**1-deoxy-D-xylulose-5-phosphate synthase 2 (dxs2), Zymomonas mobilis [Q5NM38]**

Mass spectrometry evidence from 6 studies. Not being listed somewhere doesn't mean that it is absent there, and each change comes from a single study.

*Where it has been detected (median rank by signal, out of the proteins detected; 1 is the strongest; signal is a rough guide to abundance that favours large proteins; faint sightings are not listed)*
- cultured cells	#310 of 1500 (6 studies, 250 to 400)

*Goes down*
- cell pellets of Zymomonas mobilis ZM4 expressing Caulobacter crescentus glycosyl hydrolase GH3; cellobiose-adapted growth vs glucose growth: 1.6-fold (n=3)
- Zymomonas mobilis ZM4 cells grown in rich medium with glucose; aerobic vs anaerobic growth, rich medium, growth phase: 2-fold (n=3)
- Zymomonas mobilis ZM4 cells grown in rich medium with glucose; aerobic vs anaerobic growth, rich medium, stationary phase: 3.2-fold (n=3)
- Zymomonas mobilis ZM4 cells grown in minimal medium with glucose vs Zymomonas mobilis ZM4 cells grown in rich medium with glucose; minimal vs rich medium, anaerobic, stationary phase: 1.6-fold (n=3)
- anaerobic minimal-medium cultures of Zymomonas mobilis ZM4 grown on glucose; ammonium-limited shift to N2 fixation (1 h) vs ammonium-replete control at 1 h: 1.8-fold (n=2)
- anaerobic minimal-medium cultures of Zymomonas mobilis ZM4 grown on glucose; ammonium-limited shift to N2 fixation (2 h) vs ammonium-replete control at 2 h: 4.3-fold (n=2)
- anaerobic minimal-medium cultures of Zymomonas mobilis ZM4 grown on glucose; 6 h vs first sample during ammonium-limited shift to N2 fixation: 3.5-fold (n=3)
- Zymomonas mobilis ZM4 cultures grown anaerobically; 100% hydrolysate vs minimal medium: 1.6-fold (n=3)
- Zymomonas mobilis ZM4 cultures grown anaerobically; 0.3 M ethanol vs untreated minimal medium: 1.5-fold (n=3)
- Zymomonas mobilis ZM4 cultures grown anaerobically; 0.6 M ethanol vs untreated minimal medium: 1.6-fold (n=3)
- Zymomonas mobilis ZM4 cultures grown anaerobically; 0.8 M ethanol vs untreated minimal medium: 1.8-fold (n=3)
- Zymomonas mobilis ZM4 cultures grown anaerobically; 0.15 M isobutanol vs untreated minimal medium: 1.7-fold (n=4)